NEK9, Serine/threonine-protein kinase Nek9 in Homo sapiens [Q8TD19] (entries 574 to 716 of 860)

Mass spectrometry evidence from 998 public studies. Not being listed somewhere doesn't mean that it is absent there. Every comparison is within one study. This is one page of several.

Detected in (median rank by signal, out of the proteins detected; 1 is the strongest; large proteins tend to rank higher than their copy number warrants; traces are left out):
* craniopharyngioma — no. 3200 of 5300 (1 study)
* LPS141 cells — no. 4100 of 8200 (1 study)
* HBEC3-KT cells — no. 3100 of 4600 (1 study)
* occipital artery — no. 2900 of 4200 (1 study)
* hippocampus — no. 3100 of 4700 (2 studies, 2700 to 3600)
* NIH:OVCAR-3 cells — no. 3300 of 4900 (1 study)
* EBC-1 cells — no. 3900 of 7100 (1 study)
* 2-cell embryo — no. 3600 of 6100 (1 study)
* Huh1 cells — no. 3600 of 5900 (2 studies, 2400 to 4800)
* VL-17A cells — no. 3700 of 6100 (1 study)
* pluripotent stem cells — no. 3600 of 5600 (1 study)
* astrocytes (Homo sapiens with Severe acute respiratory syndrome coronavirus 2) — no. 3500 of 5600 (1 study)
* A549 cells (Homo sapiens with Human adenovirus C serotype 5) — no. 3500 of 5600 (1 study)
* astrocytes — no. 3500 of 5600 (1 study)
* MCF-7 cells — no. 4100 of 7400 (5 studies, 2700 to 5200)
* double-positive cells — no. 3600 of 5800 (1 study)
* Calu-3 cells — no. 4100 of 7400 (2 studies, 3800 to 4500)
* substantia nigra — no. 3500 of 5200 (1 study)
* astrocytes (Homo sapiens with Human immunodeficiency virus 1 with Severe acute respiratory syndrome coronavirus 2) — no. 3600 of 5600 (1 study)
* AGS cells — no. 3500 of 5300 (3 studies, 3200 to 5100)
* choroid plexus organoids — no. 3900 of 6300 (1 study)
* DKFZ-BT66 cells — no. 3700 of 5700 (1 study)
* SU.86.86 cells — no. 4400 of 7900 (1 study)
* induced hepatocytes — no. 3800 of 5900 (1 study)
* NCI-H23 cells — no. 3900 of 6100 (2 studies, 2500 to 5300)
* AMO-1 cells — no. 3600 of 5300 (1 study)
* bronchial epithelial cells — no. 3800 of 5500 (1 study)
* OE33 cells — no. 3800 of 5500 (1 study)
* Mast97 cells — no. 4800 of 8700 (1 study)
* PANC-1 cells — no. 4400 of 7200 (4 studies, 2300 to 4900)
* HMC3 cells — no. 4700 of 8100 (2 studies, 4300 to 5100)
* OVCAR-8 cells — no. 4100 of 6000 (1 study)
* MelJuSo cells — no. 4400 of 6700 (1 study)
* MAST109 cells — no. 5100 of 8700 (1 study)
* trophectoderm-like cells — no. 5300 of 8600 (1 study)
* OV231 cells — no. 4900 of 7200 (1 study)
* KCNR cells — no. 5400 of 8700 (1 study)

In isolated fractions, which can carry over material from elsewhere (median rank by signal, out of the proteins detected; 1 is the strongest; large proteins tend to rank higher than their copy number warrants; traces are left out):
* fibroblasts, cytosol — no. 620 of 6100 (1 study)
* MDA-MB-231 cells, extracellular vesicles — no. 380 of 2000 (1 study)
* fibroblasts, cytosol (Homo sapiens with Murine respirovirus) — no. 660 of 5900 (1 study)
* breast adipose tissue, extracellular vesicles — no. 430 of 2300 (1 study)
* adipocytes, mitochondria — no. 570 of 2000 (1 study)
* HEK293T cells, extracellular vesicles — no. 640 of 2500 (1 study)
* C-33 A cells, cytoplasm — no. 660 of 2300 (1 study)
* H1299 cells, nuclear inclusions — no. 830 of 3300 (1 study)
* angular gyrus, sarkosyl-insoluble fraction — no. 1300 of 7500 (1 study)
* Jurkat cells, extracellular vesicles — no. 990 of 4100 (2 studies, 950 to 1000)
* HBEC34-KT cells, culture medium — no. 1300 of 5000 (1 study)
* metastatic melanoma tissue, extracellular vesicles — no. 1500 of 6000 (1 study)
* kidney organoids, cellular fraction — no. 1200 of 4100 (1 study)
* foreskin fibroblasts, cytoplasm — no. 1500 of 5900 (1 study)
* HEK293F cells, cytoplasm — no. 1600 of 5700 (1 study)
* engineered vascular tissue, ECM-enriched extract (guanidine) — no. 1900 of 7800 (1 study)
* engineered vascular tissue, soluble extract — no. 2200 of 8100 (1 study)

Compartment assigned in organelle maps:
* cytosol — U2OS cells, NCI-H727 cells, Flp-In 293 cells, HEK293 cells, SGBS adipocytes, THP-1 cells, iNeurons, CFBE41o- cells, A549 cells

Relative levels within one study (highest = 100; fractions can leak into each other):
* haematopoietic and lymphoid cancer cell lines 100, pleura cancer cell lines 89, thyroid cancer cells 75, prostate cancer cell lines 70, down to urinary tract cancer cells 34
* HCC1937 cells 100, HCC70 cells 75, BT-549 cells 73, HCC1187 cells 65, down to LCC2 cells 27
* T47D cells 100, CAL-51 cells 87, HCC1419 cells 71, BT-20 cells 61, down to MCF7 cells 31
* MDA-MB-231 cells 100, MDA-MB-453 cells 80, BT-549 cells 70, HCC1937 cells 56, down to SUM185PE cells 25
* foreskin fibroblasts 100, embryoid bodies 94, induced pluripotent stem cells 47
* induced pluripotent stem cells 100, RKO cells 70, HT-29 cells 56
* BV-173 cells cell surface 100, KOPN-8 cells cell surface 80, EBV B lymphoblastoid cells cell surface 58, BEL-1 cells cell surface 57, down to RS4;11 cells cell surface 45
* ML-2 cells 100, MM1 cells 99, MV4-11 cells 85, OCI-AML5 cells 76, down to PLB-985 cells 17
* SK-MEL-3 cells 100, SH-4 cells 82, G-361 cells 75, RPMI-7951 cells 74, down to SK-MEL-1 cells 22
* COR-L24 cells 100, KYSE-270 cells 30, TT cells 29, SU.86.86 cells 11
* foreskin fibroblasts 100, embryonic stem cells 17
* RPE1 cells 100, HEK293T cells 88, HCT116 cells 57, U2OS cells 38
* PH5CH hepatocytes 100, Hep3B cells 99, SNU-387 cells 99, HepG2 cells 98, down to SNU-182 cells 12
* A431 cells 100, NCI-H2030 cells 83, BLM cells 69, SK-MEL-2 cells 65, down to MCF7 cells 7
* Panc 10.05 cells 100, MIA PaCa-2 cells 76, SW1990 cells 46, HPAC cells 34, down to PANC-1 cells 26
* Jurkat cells 100, LNCaP cells 86, HEK293 cells 64, HepG2 cells 49, down to MCF7 cells 9
* PH5CM-LTb1 cells 100, PH5CH-LTm cells 87, PH5CH cells 74, Hep3B cells 73, down to SNU-182 cells 9
* fractions of neural stem cells: cytosol 100, whole 88, nucleus 17
* fractions of MDA-MB-231 cells: small extracellular vesicles 100, motile vesicles 48, blebbisomes 48, large extracellular vesicles 28

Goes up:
* human 1BR3-hTERT immortalized fibroblasts; 6 Gy irradiation (48 h) vs untreated, in PBRM1 knockout cells: 1.6x (n=2)
* human A549 lung adenocarcinoma cells pre-treated with interferon alpha; RTCB knockout vs non-targeting control, both pre-treated with interferon alpha: 1.7x (n=4)
* brain organoids derived from human induced pluripotent stem cells; prototypic OROV BeAn infection vs mock: 1.7x (n=3)
* human BT-549 breast cancer cells vs human MCF-10A breast epithelial cells; BT-549 triple-negative breast cancer cells vs non-tumorigenic MCF-10A cells: 4.6x (n=9)
* human Calu-3 cells; SARS-CoV-2 infection (24 h) vs mock: 1.5x (n=3)
* normal human dermal fibroblasts cultured in vitro; conversion into adipocyte-like cells vs non-converted fibroblasts: 1.8x (n=6)
* embryoid bodies differentiated from human hi12 iPSCs vs human hi12 induced pluripotent stem cells; embryoid bodies vs iPSCs: 2x (n=3)
* embryoid bodies differentiated from human H9 embryonic stem cells vs human H9 embryonic stem cells; embryoid body differentiation vs undifferentiated stem cells: 1.3x (n=3)
* human HCT116 cells with auxin-inducible degron-tagged UPF1; auxin-induced UPF1 depletion (24 h) vs DMSO: 1.6x (n=4)
* human HEK cells with inducible His-tagged SPG7; doxycycline-induced SPG7 E409Q vs uninduced (DMSO): 1.6x (n=5)
* lysosomes purified from human HEK293T cells; LYSET knockout vs wild type: 3.3x (n=3)
* human hematopoietic stem cells cultured ex vivo; day 11 vs day 7 of culture: 4.3x (n=4)
* human HT-1080 cells; PSTK knockout vs wild type: 2.4x (n=5)
* human HT-1080 cells; PSTK knockout vs wild type, both treated with BSO: 1.7x (n=5)
* proliferative early-passage human IMR90 lung fibroblasts; serum starvation (0.01% FBS, 1 day) vs complete medium: 1.5x (n=3)
* induced hepatocytes differentiated from human iPSCs in culture vs human induced pluripotent stem cells; induced hepatocytes vs iPSCs, both control: 1.6x (n=5)
* H9 human embryonic stem cells differentiating into induced neurons by NGN2 induction; day 1 vs day 0 of neuronal differentiation: 1.3x (n=2)
* H9 human embryonic stem cells differentiating into induced neurons by NGN2 induction; day 2 vs day 0 of neuronal differentiation: 1.9x (n=2)
* H9 human embryonic stem cells differentiating into induced neurons by NGN2 induction; day 4 vs day 0 of neuronal differentiation: 2.5x (n=2)
* H9 human embryonic stem cells differentiating into induced neurons by NGN2 induction; day 6 vs day 0 of neuronal differentiation: 2.3x (n=2); this study has 3 more such comparisons
* human H9 embryonic stem cell-derived induced neurons at day 20 of differentiation; ATG12 knockout vs wild type: 1.5x (n=4)
* small extracellular vesicles from the supernatant of human iPSC-derived astrocytes; JC polyomavirus infection (day 21) vs mock infection: 1.9x (n=4)
* human induced pluripotent stem cells differentiated into keratinocytes in culture; day 17 of differentiation vs day 0: 1.7x (n=5)
* human KOLF2.1J iPSCs differentiated into neurons in culture; day 3 of neuronal differentiation vs undifferentiated iPSCs: 1.8x (n=5)
* NP-40-soluble proteins of human K562 cells; heat shock (0 h recovery) vs mock shock: 1.3x (n=3)
* lysosomes isolated by Lyso-IP from human K562 CRISPRi cells (total lysosomal extract); ATP6V1E1 knockdown vs non-targeting control: 2.7x (n=3)
* human K562 chronic myeloid leukemia cells and their imatinib-resistant derivative ImR; imatinib-resistant ImR vs parental K562, both drug-free: 1.3x (n=4)
* kidney organoids differentiated from human induced pluripotent stem cells; day 34 vs day 22 of differentiation: 2.1x (n=3)
* immortalized human KM155C25 skeletal muscle satellite cells; differentiation day 3 (72 h) vs proliferating myoblasts (day -1): 1.3x (n=3)
* immortalized human KM155C25 skeletal muscle satellite cells; differentiation day 4 (96 h) vs proliferating myoblasts (day -1): 1.3x (n=3)
* human LNCaP prostate cancer cells vs human RWPE-1 benign prostate epithelial cells; LNCaP prostate cancer cells vs benign RWPE-1 cells, both in MEM: 2.1x (n=3)
* human MDA-MB-231 breast cancer cells; palbociclib (7 days) vs DMSO, in serum-containing medium: 1.5x (n=2)
* human MDA-MB-231 breast cancer cells; palbociclib (7 days) vs DMSO, serum-free medium for the last 24 h: 1.5x (n=3)
* human MDA-MB-231 breast cancer cells vs human MCF-10A breast epithelial cells; MDA-MB-231 triple-negative breast cancer cells vs non-tumorigenic MCF-10A cells: 4.5x (n=9)
* 3D neural stem cell spheroids derived from human SBAD2 iPSCs by neural induction vs human SBAD2 induced pluripotent stem cells; day 21 neural stem cells vs day 0 iPSCs: 2.6x (n=5)
* human OE33 oesophageal adenocarcinoma cells; radioresistant OE33R vs parental radiosensitive OE33P: 1.7x (n=4)
* human PC3 prostate cancer cells vs human RWPE-1 benign prostate epithelial cells; PC3 prostate cancer cells vs benign RWPE-1 cells, both in MEM: 1.5x (n=3)
* human RD embryonal rhabdomyosarcoma cells; STAU1 knockdown vs control: 2.5x (n=3)
* human ReNcell neural stem cells differentiated into neurons; day 3 vs day 0 of neuronal induction, 2D culture: 1.6x (n=2)
* human ReNcell neural stem cells differentiated into neurons; day 8 vs day 0 of neuronal induction, 2D culture: 1.9x (n=2)
* sonicate fluid from arthroplasty components removed at revision surgery from people; periprosthetic joint infection vs non-infectious arthroplasty failure: 2.7x (n=24)
* human pluripotent stem cells differentiating into cerebral organoids; 8 days vs 0 min of differentiation: 1.5x (n=4)
* human SUM159 breast cancer cells; MZ1-resistant vs parental: 1.7x (n=4)
* laser-microdissected grey matter of temporal cortex from human post-mortem brain; semantic dementia vs non-demented controls: 1.5x (n=22)
* human naive pluripotent stem cells differentiated in 2D culture toward trophectoderm; 2% DMSO vs N2B27 medium without DMSO: 2.9x

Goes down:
* primary B cells isolated from human peripheral blood and cultured; EBV infection (2 days) vs uninfected: 1.4x (n=3)
* primary B cells isolated from human peripheral blood and cultured; EBV infection (4 days) vs uninfected: 1.7x (n=3)
* primary B cells isolated from human peripheral blood and cultured; EBV infection (7 days) vs uninfected: 1.5x (n=3)
* primary B cells isolated from human peripheral blood and cultured; EBV infection (14 days) vs uninfected: 1.4x (n=3)
* primary B cells isolated from human peripheral blood and cultured; EBV infection (28 days) vs uninfected: 1.4x (n=3)
* large extracellular vesicles isolated from blood plasma of healthy adults; 7 days storage vs immediate processing, citrate tube: 3.4x (n=3)
* human C3A hepatocellular carcinoma cells; 3D culture vs 2D culture: 1.8x (n=3)
* human clear cell renal cell carcinoma (ccRCC) cell line cells; STBD1 siRNA knockdown vs control siRNA: 1.9x (n=3)
* human cerebral organoids derived from stem cells; day 70 vs day 0 of differentiation: 1.5x (n=4)
* human cerebral organoids derived from stem cells; day 120 vs day 0 of differentiation: 1.4x (n=4)
* differentiated epithelial cells of human colon organoids grown in vitro vs stem cells of human colon organoids grown in vitro; differentiated cells vs stem cells: 1.5x (n=3)
* 10-week cortical organoids differentiated from human induced pluripotent stem cells vs human induced pluripotent stem cells (UCLiOO017-A-1 line); cortical organoids (IDMA medium) vs undifferentiated iPSCs: 15x (n=3)
* CT5-3hTERT cancer-associated fibroblast spheroids; everolimus vs DMSO: 1.8x (n=3)
* CT5-3hTERT cancer-associated fibroblast spheroids; omipalisib vs DMSO: 1.5x (n=3)
* human HEK293T cells; MLN4924 vs DMSO in cysteine-free medium: 1.9x (n=4)
* human HFF-1 foreskin fibroblasts; HCMV infection (72 h) vs mock, in wild-type cells: 1.5x (n=4)
* human HFF-1 foreskin fibroblasts; HCMV infection (72 h) vs mock, in ZAP knockout cells: 1.5x (n=4)
* human imBMEP-A immortalized bone marrow erythroid progenitor cells; day 7 vs day 0 of differentiation: 3.7x (n=8)
* proliferative early-passage human IMR90 lung fibroblasts; DMAG-17 (3 days) vs untreated: 2.1x (n=3)
* human hiPSC-derived Ngn2-induced neurons vs human hiPSCs; Ngn2-induced neurons (18 days) vs hiPSCs: 1.7x (n=2)
* human induced pluripotent stem cells 201B7 vs human dermal fibroblasts HDF1388 in culture; iPSC 201B7 vs parental dermal fibroblasts: 3.2x (n=3)
* human Ff-I01 iPSCs differentiated into hepatocyte-like cells in 2D culture; day 7 of differentiation vs day 0 iPSCs: 2.1x (n=3)
* human Ff-I01 iPSCs differentiated into hepatocyte-like cells in 2D culture; day 9 of differentiation vs day 0 iPSCs: 1.7x (n=3)
* human Ff-I01 iPSCs differentiated into hepatocyte-like cells in 2D culture; day 11 of differentiation vs day 0 iPSCs: 1.6x (n=3)